OST1B Dolichyl-diphosphooligosaccharide--protein glycosyltransferase subunit 1B in Arabidopsis thaliana [Q9ZUA0]

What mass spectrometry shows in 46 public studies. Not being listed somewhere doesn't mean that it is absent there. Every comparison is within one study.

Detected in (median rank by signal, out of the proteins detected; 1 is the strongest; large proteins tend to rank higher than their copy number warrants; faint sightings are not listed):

• mature pollen; #510 of 3700 (1 study)
• root; #1000 of 5700 (6 studies, 760 to 1400)
• leaf epidermis; #1100 of 3700 (1 study)
• leaf epidermis (Arabidopsis thaliana with Fusarium graminearum); #1100 of 3600 (1 study)
• leaf trichomes; #560 of 940 (1 study)
• seed; #1700 of 7800 (1 study)
• cultured cells; #1600 of 5100 (2 studies, 1400 to 1800)
• cell suspension culture; #1800 of 4800 (1 study)
• seedling; #1600 of 4000 (15 studies, middle half 1400 to 1800)
• shoot; #1800 of 4400 (5 studies, 1700 to 3500)
• rosette; #1700 of 3800 (3 studies, 1100 to 2100)
• leaf; #1600 of 3200 (5 studies, 1200 to 2300)
• whole plant; #2000 of 4600 (5 studies, 1100 to 4400)
• seedling (Arabidopsis thaliana with Actinacidiphila bryophytorum); #1500 of 2400 (1 study)
• dry seed; #1600 of 2800 (1 study)
• seedling (Arabidopsis thaliana with Actinacidiphila cocklensis); #1500 of 2400 (1 study)

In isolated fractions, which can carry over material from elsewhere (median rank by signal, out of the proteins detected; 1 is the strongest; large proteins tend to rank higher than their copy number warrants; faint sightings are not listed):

• inflorescence, nuclei-enriched extract; #240 of 3200 (1 study)
• leaf, membranes; #290 of 1500 (1 study)
• root, plasma membrane; #630 of 4800 (1 study)
• seed, polysomes; #690 of 5300 (1 study)
• chloroplasts; #610 of 3700 (1 study)
• seed, monosomes; #1800 of 6300 (1 study)

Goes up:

• 6-day-old Arabidopsis thaliana Col-0 seedlings; lincomycin vs untreated, in Col-0: 1.5× (n=3)

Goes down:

• whole seedlings of Arabidopsis thaliana Col-0 grown 3 days in the dark; 24 h white light vs 0 h (etiolated): 1.7× (n=3)
• whole seedlings of Arabidopsis thaliana Col-0 grown 3 days in the dark; 48 h white light vs 0 h (etiolated): 1.8× (n=3)
• whole seedlings of Arabidopsis thaliana Col-0 grown 3 days in the dark; 72 h white light vs 0 h (etiolated): 1.6× (n=3)
• whole seedlings of Arabidopsis thaliana Col-0 grown 3 days in the dark; 96 h white light vs 0 h (etiolated): 1.6× (n=3)
• Arabidopsis thaliana Col-0 plants; carbon starvation vs control with carbon: 2.1× (n=4)
• Arabidopsis thaliana plants; nitrogen starvation vs control with nitrogen, in atg5 knockout: 1.5× (n=4)
• Arabidopsis thaliana plants; nitrogen starvation vs control with nitrogen, in atg7 knockout: 2.2× (n=4)
• Arabidopsis thaliana plants; carbon starvation vs control with carbon, in atg8 nine-gene mutant: 1.8× (n=4)